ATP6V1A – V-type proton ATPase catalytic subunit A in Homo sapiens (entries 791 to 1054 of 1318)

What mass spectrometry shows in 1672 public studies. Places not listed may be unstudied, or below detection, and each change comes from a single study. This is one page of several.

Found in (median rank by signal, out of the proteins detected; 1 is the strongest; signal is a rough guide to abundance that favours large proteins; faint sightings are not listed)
* HGEK-16 gingival keratinocytes; no. 960 of 3100 (1 study)
* cytotrophoblast progenitor cells; no. 940 of 2900 (1 study)
* right ventricle myocardium; no. 900 of 2600 (1 study)
* hepatocyte spheroids; no. 990 of 3200 (3 studies, 950 to 1300)
* NCI-H292 cells; no. 790 of 2000 (1 study)
* OSU-CLL cells; no. 510 of 840 (1 study)
* left ventricle myocardium; no. 920 of 2700 (2 studies, 840 to 1000)
* stem cell-derived cardiomyocyte aggregates; no. 1100 of 4000 (1 study)
* NUGC-4 cells; no. 850 of 2300 (1 study)
* endometrial stromal cells; no. 630 of 1300 (1 study)
* MCF7-TR cells; no. 990 of 3100 (1 study)
* kidney organoids; no. 1100 of 3800 (2 studies, 930 to 1300)
* dermis; no. 890 of 2500 (2 studies, 330 to 1500)
* HaCaT cells; no. 890 of 2500 (9 studies, middle half 710 to 1100)
* pancreatic tumor epithelium; no. 1000 of 3200 (1 study)
* teratoma; no. 1000 of 3400 (1 study)
* femoral artery; no. 1100 of 3600 (1 study)
* CD4+ T cells; no. 1300 of 5200 (4 studies, 470 to 1500)
* temporal artery; no. 1200 of 4200 (1 study)
* iPSC-derived skeletal muscle cells; no. 620 of 1200 (1 study)
* dorsal subventricular zone; no. 500 of 770 (1 study)
* myotubes; no. 910 of 2500 (3 studies, 540 to 1400)
* visceral adipose tissue; no. 860 of 2300 (3 studies, 810 to 940)
* mitral valve; no. 990 of 3000 (1 study)
* tumor interstitial fluid; no. 680 of 1400 (2 studies, 350 to 1000)
* T2 cells; no. 1300 of 4700 (1 study)
* subcutaneous adipose tissue; no. 1000 of 3100 (4 studies, 660 to 1400)
* CuFi-5 cells; no. 1100 of 3700 (1 study)
* saliva; no. 540 of 860 (4 studies, 440 to 570)
* intracellular in epithelial cells (Pseudomonas aeruginosa with Homo sapiens); no. 1200 of 4200 (1 study)
* SUIT-2 cells; no. 890 of 2300 (2 studies, 880 to 910)
* sural nerve; no. 570 of 920 (1 study)
* HSC-6 cells; no. 1100 of 3200 (1 study)
* H1688 cells; no. 870 of 2200 (1 study)
* NBL-S cells; no. 1200 of 3900 (1 study)
* SK-BR-3 cells; no. 1400 of 5600 (3 studies, 1000 to 1800)
* colorectal adenoma; no. 1400 of 5200 (2 studies, 1300 to 1400)
* heart left ventricle; no. 1400 of 5500 (3 studies, 1000 to 1600)
* metastatic tumor; no. 870 of 2100 (1 study)
* 143B cells; no. 1300 of 4500 (1 study)
* ascending colon; no. 900 of 2300 (1 study)
* umbilical cord blood; no. 890 of 2200 (1 study)
* SGBS preadipocytes; no. 980 of 2600 (1 study)
* H1944 cells; no. 990 of 2700 (1 study)
* epiretinal membrane; no. 650 of 1200 (1 study)
* A1847 cells; no. 1300 of 4400 (1 study)
* gingival crevicular fluid; no. 580 of 880 (1 study)
* pancreatic ductal adenocarcinoma cells; no. 740 of 1400 (1 study)
* 3D intestinal model; no. 640 of 1100 (1 study)
* occipital artery; no. 1300 of 4200 (1 study)
* HMEC-1 cells; no. 1100 of 3300 (1 study)
* MDA-MB-231-LM2 cells; no. 1500 of 5600 (1 study)
* nasal epithelium ALI culture (Homo sapiens with Severe acute respiratory syndrome coronavirus 2); no. 1300 of 4300 (1 study)
* HFF cells infected with parasites (Toxoplasma gondii with Homo sapiens); no. 1300 of 4000 (1 study)
* 3D intestinal model (Homo sapiens with Entamoeba histolytica); no. 700 of 1200 (1 study)
* embryoid bodies; no. 1700 of 7200 (1 study)
* myocardium; no. 1100 of 2800 (1 study)
* nasal epithelium ALI culture; no. 1300 of 4300 (1 study)
* iPSC-derived cardioids; no. 1400 of 4600 (1 study)
* uterosacral ligament; no. 600 of 870 (1 study)
* H460 cells; no. 1400 of 4800 (2 studies, 1200 to 1600)
* SEM cells; no. 1800 of 8100 (1 study)
* aortic smooth muscle cells; no. 1500 of 5300 (1 study)
* embryo; no. 710 of 1200 (1 study)
* aortic valve; no. 1300 of 3800 (1 study)
* HPAC cells; no. 1000 of 2400 (3 studies, 920 to 1100)
* PL45 cells; no. 1000 of 2500 (1 study)
* adipocytes; no. 1300 of 3700 (2 studies, 200 to 2300)
* IMR-32 cells; no. 1200 of 3200 (1 study)
* intrahepatic cholangiocarcinoma cell lines; no. 1100 of 2700 (1 study)
* SUP-T1 cells; no. 1100 of 2700 (2 studies, 830 to 1300)
* HPAF-II cells; no. 1300 of 3800 (2 studies)
* bone marrow plasma cells; no. 1500 of 4900 (2 studies, 1200 to 1800)
* OE33 cells; no. 1500 of 4600 (2 studies, 860 to 2100)
* OVSAHO cells; no. 1600 of 5000 (1 study)
* H1975 cells; no. 1200 of 3000 (1 study)
* hepatocytes; no. 1300 of 3500 (7 studies, 930 to 1800)
* distal colon; no. 890 of 1600 (1 study)
* ileal surface epithelium; no. 730 of 1100 (1 study)
* C1R cells; no. 1100 of 2200 (1 study)
* olfactory mucosa; no. 1300 of 3300 (1 study)
* Capan-2 cells; no. 1100 of 2400 (3 studies, 910 to 1200)
* maternal-fetal contact region; no. 800 of 1200 (1 study)
* AC16 cells (Homo sapiens with Severe acute respiratory syndrome coronavirus 2); no. 1500 of 4400 (1 study)
* terminal ileum; no. 910 of 1500 (1 study)
* Huh-7 Lunet cells; no. 1200 of 2700 (1 study)
* thyroid; no. 1000 of 1900 (3 studies, 490 to 1000)
* HK-2 cells (Homo sapiens with Severe acute respiratory syndrome coronavirus 2); no. 1500 of 4300 (1 study)
* CD8+ T cells; no. 1200 of 2600 (3 studies, 870 to 1300)
* adipose-derived stem cells; no. 1300 of 3100 (1 study)
* CFPAC-1 cells; no. 1100 of 2200 (2 studies, 1000 to 1200)
* proximal colon; no. 940 of 1600 (1 study)
* lung airway cells; no. 920 of 1500 (1 study)
* SCC61 cells; no. 1400 of 3300 (1 study)
* HD-MB03 cells; no. 1600 of 4300 (2 studies, 1500 to 1700)
* RT-112 cells; no. 1200 of 2600 (2 studies, 700 to 1700)
* 1411H cells; no. 1100 of 2100 (1 study)
* type 2 skeletal muscle fibers; no. 1100 of 1900 (1 study)
* pancreatic cancer cell lines; no. 1500 of 3500 (1 study)
* type 1 skeletal muscle fibers; no. 1100 of 1900 (1 study)
* HCT-15 cells; no. 1900 of 5900 (2 studies, 1100 to 2800)
* infected red blood cells (Plasmodium falciparum with Homo sapiens); no. 1100 of 1900 (1 study)
* PANC-1 and stellate cell co-culture; no. 1200 of 2200 (1 study)
* SiHa cells; no. 960 of 1400 (1 study)
* skeletal muscle; no. 1300 of 2700 (11 studies, middle half 960 to 1700)
* lymph node perfusate; no. 990 of 1500 (1 study)
* interventricular septum; no. 1900 of 5400 (1 study)
* amniotic fluid cells; no. 1200 of 2200 (2 studies, 1100 to 1300)
* right atrial appendage; no. 1600 of 3900 (1 study)
* NLF cells; no. 1600 of 3600 (1 study)
* heart; no. 1800 of 4200 (3 studies, 1500 to 2400)
* PEO1 cells; no. 2400 of 6300 (1 study)
* muscle-tendon tissue; no. 1700 of 3000 (1 study)
* LN-18 cells; no. 1500 of 2300 (1 study)
* mammary xenograft tumor (Homo sapiens with Mus musculus); no. 5500 of 8100 (1 study)

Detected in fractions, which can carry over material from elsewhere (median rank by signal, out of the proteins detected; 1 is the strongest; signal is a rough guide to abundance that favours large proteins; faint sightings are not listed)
* HEK293T cells, lysosomes; no. 15 of 2700 (1 study)
* angular gyrus, Sarkosyl-soluble fraction; no. 25 of 4000 (1 study)
* cerebral cortex, synaptoneurosomes; no. 43 of 5400 (1 study)
* prefrontal cortex, small extracellular vesicles; no. 16 of 510 (1 study)
* angular gyrus, sarkosyl-insoluble fraction; no. 66 of 7500 (1 study)
* NGP cells, plasma membrane; no. 62 of 5500 (1 study)
* white matter, extracellular vesicles; no. 54 of 3500 (1 study)
* NB-EBC1 cells, plasma membrane; no. 81 of 5000 (1 study)
* A549 cells, late endosomes (Homo sapiens with Influenza A virus); no. 98 of 7200 (1 study)
* prefrontal cortex, large extracellular vesicles; no. 41 of 1100 (1 study)
* cerebral cortex, synaptosomes; no. 40 of 840 (1 study)
* iPSC-derived cortical neurons, insoluble fraction; no. 83 of 3200 (1 study)
* IMR-90 cells, lysosomes; no. 54 of 1300 (1 study)
* ARPE-19 cells, late endosomes; no. 79 of 2400 (1 study)
* retinal pigment epithelium, mitochondria-enriched fraction; no. 110 of 4100 (1 study)
* K562 cells, lysosomes; no. 100 of 3700 (1 study)
* spinal cord, synaptoneurosomes; no. 130 of 5500 (1 study)
* frontal cortex, high-speed pellet; no. 62 of 1100 (1 study)
* retina, lysis buffer extract; no. 130 of 4400 (1 study)
* Kelly cells, plasma membrane; no. 120 of 3400 (1 study)
* PC-3 cells, extracellular vesicles; no. 120 of 3600 (1 study)
* brain, total lysate; no. 68 of 1100 (1 study)
* SH-SY5Y cells, plasma membrane; no. 150 of 4600 (1 study)
* frontal cortex, extracellular matrix; no. 68 of 900 (1 study)
* hippocampus, lysis buffer extract; no. 150 of 4300 (1 study)
* SK-N-BE(2)-C cells, plasma membrane; no. 160 of 4900 (1 study)
* brain, extracellular vesicles; no. 120 of 2400 (2 studies, 110 to 130)
* cerebral cortex, insoluble fraction; no. 83 of 1200 (1 study)
* retina, RIPA buffer extract; no. 170 of 4600 (1 study)
* retina, extracellular vesicles; no. 92 of 1300 (1 study)
* iPSC-derived motor neurons, synaptosomes; no. 160 of 3300 (1 study)
* IMR-5 cells, plasma membrane; no. 180 of 4500 (1 study)
* frontal cortex, aggregate-depleted supernatant; no. 110 of 1500 (1 study)
* metastatic melanoma tissue, extracellular vesicles; no. 220 of 6000 (1 study)
* substantia nigra pars compacta, neuromelanin granules; no. 100 of 1200 (1 study)
* myoblasts, membranes; no. 170 of 3000 (1 study)
* engineered vascular tissue, soluble extract; no. 300 of 8100 (1 study)
* seminal plasma, extracellular vesicles; no. 160 of 2200 (1 study)
* engineered vascular tissue, ECM-enriched extract (guanidine); no. 300 of 7800 (1 study)
* hippocampus, RIPA buffer extract; no. 220 of 4200 (1 study)
* NBL-S cells, plasma membrane; no. 240 of 4800 (1 study)
* foreskin fibroblasts, nucleus; no. 240 of 4500 (1 study)
* A549 cells, early endosomes (Homo sapiens with Influenza A virus); no. 330 of 7400 (1 study)
* brain, sarkosyl-insoluble fraction; no. 190 of 2500 (1 study)
* Brodmann area 39 cortex, sarkosyl-insoluble fraction; no. 140 of 1200 (1 study)
* LNCaP cells, extracellular vesicles; no. 250 of 3800 (1 study)
* fibroblasts, cytosol; no. 320 of 6100 (1 study)
* virions (Human betaherpesvirus 5 with Homo sapiens); no. 210 of 2800 (1 study)
* cerebral cortex, microvessels; no. 320 of 6100 (1 study)
* K562 cells, mitochondria; no. 230 of 3100 (1 study)
* salivary pellicle, 3-min pellicle; no. 87 of 440 (1 study)
* K562 cells, lysosomal insoluble fraction; no. 250 of 3600 (1 study)
* urine, extracellular vesicles; no. 180 of 1700 (7 studies, 99 to 770)
* Huh7 cells, cytoplasm; no. 320 of 5700 (1 study)
* K562 cells, mitochondria insoluble fraction; no. 220 of 2700 (1 study)
* fibroblasts, cytosol (Homo sapiens with Murine respirovirus); no. 330 of 5900 (1 study)
* HBEC34-KT cells, culture medium; no. 310 of 5000 (1 study)
* ARPE-19 cells, early endosomes; no. 220 of 2600 (1 study)
* HCT116 cells, membranes; no. 280 of 3800 (1 study)
* SK-N-AS cells, plasma membrane; no. 300 of 4400 (1 study)
* SH-SY5Y cells, mitochondria; no. 250 of 3000 (1 study)
* kidney tubulointerstitium, cellular fraction; no. 210 of 2000 (1 study)
* vascular smooth muscle cells, extracellular matrix; no. 100 of 480 (1 study)
* neutrophils, cytosol; no. 190 of 1500 (1 study)
* rhabdomyosarcoma cells, membranes; no. 320 of 4500 (1 study)
* NLF cells, plasma membrane; no. 320 of 4300 (1 study)
* fetal cortex cerebroids, cellular CHAPS-soluble fraction; no. 260 of 2700 (1 study)
* frontal cortex, sarkosyl-insoluble fraction; no. 240 of 2100 (1 study)
* bronchoalveolar lavage fluid, depleted of abundant proteins; no. 220 of 1700 (1 study)
* HEK293T cells, gel filtration complex fractions; no. 210 of 1500 (1 study)
* K562 cells, NP-40-soluble fraction; no. 390 of 5400 (1 study)
* monocyte-derived macrophages, culture medium; no. 160 of 930 (1 study)
* subventricular zone, extracellular matrix; no. 140 of 700 (1 study)
* MIHA cells, extracellular vesicles; no. 230 of 1800 (1 study)
* brain, extracellular matrix; no. 200 of 1200 (1 study)
* middle frontal gyrus, membranes; no. 240 of 1700 (1 study)
* Man-13 embryonic stem cells, culture medium; no. 290 of 2300 (1 study)
* spinal cord, insoluble fraction; no. 160 of 690 (1 study)
* PLB-985 cells, extracellular vesicles; no. 240 of 1500 (1 study)
* neuroblastoma xenograft, plasma membrane; no. 400 of 4300 (1 study)
* glomerulus, cellular fraction; no. 290 of 2300 (1 study)
* HepG2 cells, mitochondria; no. 260 of 1700 (1 study)
* kidney tubulointerstitium, extracellular matrix-enriched fraction; no. 250 of 1500 (1 study)
* P493-6 cells, membranes; no. 330 of 2700 (1 study)
* HEK293 cells, soluble fraction; no. 430 of 4300 (1 study)
* PLB-985 cells, extracellular vesicles (Homo sapiens with Aspergillus fumigatus); no. 260 of 1500 (1 study)
* MOLM-14 cells, extracellular vesicles; no. 350 of 2800 (1 study)
* iPSC-derived astrocytes, extracellular vesicles; no. 400 of 3600 (1 study)
* HEK293 cells, cytosol; no. 400 of 3500 (1 study)
* monocyte-derived macrophages, cell surface; no. 200 of 890 (1 study)
* iPSC-derived astrocytes, extracellular vesicles (Homo sapiens with JC polyomavirus); no. 410 of 3600 (1 study)
* N/TERT keratinocytes, culture medium; no. 190 of 740 (1 study)
* MRC-5 cells, membranes; no. 360 of 2800 (1 study)
* substantia nigra, synaptosomes; no. 220 of 1100 (1 study)
* LS1034 cells, culture medium; no. 530 of 5700 (1 study)
* cerebral cortex, sarkosyl-insoluble fraction; no. 300 of 1800 (1 study)
* brain white matter, myelin; no. 480 of 4600 (1 study)
* vascular smooth muscle cells, extracellular vesicles; no. 450 of 3900 (1 study)
* pancreatic cancer stem cells, culture medium; no. 270 of 1400 (1 study)
* dermal fibroblasts, extracellular matrix; no. 280 of 1400 (1 study)
* MT-2 cells, culture medium (Homo sapiens with human T-lymphotropic virus 1); no. 220 of 830 (1 study)
* MDA-MB-468 cells, culture medium; no. 380 of 2400 (1 study)
* Ewing sarcoma xenograft tumors, plasma membrane (Homo sapiens with Mus musculus); no. 330 of 1800 (1 study)
* iPSC-derived cardiac fibroblast matrix, decellularized extracellular matrix; no. 580 of 5700 (1 study)
* NCI-H2081 cells, culture medium; no. 290 of 1400 (1 study)
* circulating angiogenic cells, culture medium; no. 260 of 1100 (1 study)
* MIA PaCa-2 cells, soluble fraction; no. 340 of 2000 (1 study)
* HPDE cells, culture medium; no. 350 of 2000 (1 study)
* Caco-2 cells, extracellular vesicles; no. 330 of 1700 (1 study)
* caudate nucleus, extracellular vesicles; no. 230 of 840 (1 study)
* cingulate gyrus, sarkosyl-insoluble fraction; no. 270 of 1100 (1 study)
* appendix, lysosome-enriched fraction; no. 390 of 2100 (1 study)
* SH-SY5Y cells, extracellular neuromelanin-like granules; no. 370 of 1900 (1 study)
* pancreatic cancer cells, culture medium; no. 310 of 1300 (1 study)
* prefrontal cortex, extracellular vesicles; no. 240 of 820 (1 study)
* HUVEC, culture medium; no. 480 of 3100 (1 study)
* breast adipose tissue, extracellular vesicles; no. 410 of 2300 (1 study)
* 3D bone model, culture medium; no. 420 of 2300 (1 study)
* bronchial epithelial cells, mucus; no. 550 of 4000 (1 study)
* fetal cortex cerebroids, soluble ECM fraction; no. 470 of 2800 (1 study)
* substantia nigra, neuromelanin granules; no. 380 of 1800 (1 study)
* LAPC-4 cells, extracellular vesicles; no. 690 of 5600 (1 study)
* HEK293F cells, cytosol; no. 500 of 2900 (1 study)
* MHCC97L cells, extracellular vesicles; no. 360 of 1500 (1 study)
* nasal epithelial cells, mucus; no. 600 of 4000 (1 study)
* MHCCLM3 cells, extracellular vesicles; no. 370 of 1500 (1 study)
* saliva, extracellular vesicles; no. 320 of 1100 (1 study)
* MCF10A cells, extracellular vesicles; no. 430 of 2100 (1 study)
* myotubes, culture medium; no. 480 of 2500 (1 study)
* HEK293 cells, culture medium; no. 340 of 1300 (1 study)
* K562 cells, extracellular vesicles; no. 410 of 1700 (2 studies, 350 to 470)
* HL-60 cells, nucleus; no. 360 of 1300 (1 study)
* IMR-90 cells, soluble fraction; no. 830 of 7100 (1 study)
* red blood cells, membranes; no. 330 of 1100 (1 study)
* platelets, secretome; no. 430 of 1900 (1 study)
* fetal cortex cerebroids, insoluble extracellular matrix fraction; no. 500 of 2500 (1 study)
* SUIT-2 cells, culture medium; no. 440 of 1900 (1 study)
* HEK293T cells, microsomes; no. 800 of 6400 (1 study)
* HCC4018 cells, culture medium; no. 390 of 1500 (1 study)
* U2OS cells, mitochondria; no. 460 of 2100 (1 study)
* SW480 cells, extracellular vesicles; no. 460 of 2000 (1 study)
* MDA-MB-231 cells, extracellular vesicles; no. 470 of 2000 (1 study)
* brain microvascular endothelial cells, extracellular vesicles; no. 500 of 2200 (2 studies, 350 to 640)
* NCI-H358 cells in decellularized lung scaffold, extracellular matrix extract (Homo sapiens with Rattus norvegicus); no. 580 of 3000 (1 study)
* NCCIT cells, membranes; no. 620 of 3400 (1 study)
* ARPE-19 cells, extracellular vesicles; no. 440 of 1700 (1 study)
* HEK293F cells, cytoplasm; no. 820 of 5700 (1 study)
* DiFi cells, extracellular nanoparticles; no. 390 of 1300 (1 study)
* KE-37 cells, centrosomes; no. 610 of 3000 (1 study)